ACBP2, Acyl-CoA-binding domain-containing protein 2, Arabidopsis thaliana

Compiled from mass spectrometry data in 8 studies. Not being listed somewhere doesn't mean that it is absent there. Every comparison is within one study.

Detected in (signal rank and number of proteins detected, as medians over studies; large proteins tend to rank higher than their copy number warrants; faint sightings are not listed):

seed [rank 2100 of 7800 (1 study)]
seedling [rank 3500 of 5200 (2 studies, 3500 to 3600)]
whole plant [rank 4200 of 6300 (3 studies, 2600 to 6100)]

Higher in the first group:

nitrogen starvation vs control with nitrogen, in atg7 knockout, in Arabidopsis thaliana plants: 1.5x (n=4)

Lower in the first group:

imbibed (48 h) vs after-ripened seeds, monosomal fraction, in seeds of Arabidopsis thaliana accession Col-0: 6.8x (n=3)
imbibed (48 h) vs freshly harvested seeds, polysomal fraction, in seeds of Arabidopsis thaliana accession Col-0: 3.9x (n=3)

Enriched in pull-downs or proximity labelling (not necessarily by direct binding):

SPL-GFP anti-GFP pull-down vs input, in anti-GFP pull-downs from nuclear extracts of induced inflorescences of Arabidopsis thaliana pSPL:SPL-GFP pAP1:AP1-GR ap1 cal plants at 9 days after induction vs nuclear extracts of induced inflorescences of Arabidopsis thaliana pSPL:SPL-GFP pAP1:AP1-GR ap1 cal plants at 9 days after induction: quantified only in SPL-GFP IP (n=4)